Plasmodium falciparum PF3D7_1413000, Myb-like domain-containing protein

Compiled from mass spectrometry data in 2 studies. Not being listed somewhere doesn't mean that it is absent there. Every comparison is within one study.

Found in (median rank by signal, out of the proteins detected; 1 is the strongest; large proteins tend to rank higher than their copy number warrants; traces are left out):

* stage V gametocytes — rank 700 of 2300 (1 study)
* gametocytes — rank 2100 of 4700 (1 study)
* cultured cells — rank 2100 of 4100 (1 study)

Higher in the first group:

* Plasmodium falciparum gametocytes in cultured human red blood cells | GD1 knockout vs wild type, day 3 | 1.5× (n=5)

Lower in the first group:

* Plasmodium falciparum parasites in cultured human red blood cells, whole cell lysate | GID1 knockout vs wild type | 1.9× (n=5)
* Plasmodium falciparum parasites in cultured human red blood cells, whole cell lysate | GID2 knockout vs wild type | 2.7× (n=5)
* Plasmodium falciparum IGP2 gametocytes in cultured human red blood cells | DPL deletion vs wild type, day 6 | 7.3× (n=4)
* Plasmodium falciparum IGP2 gametocytes in cultured human red blood cells | DPL deletion vs wild type, day 9 | 10× (n=4)
* Plasmodium falciparum IGP2 gametocytes in cultured human red blood cells | DPL deletion vs wild type, day 12 | 12× (n=4)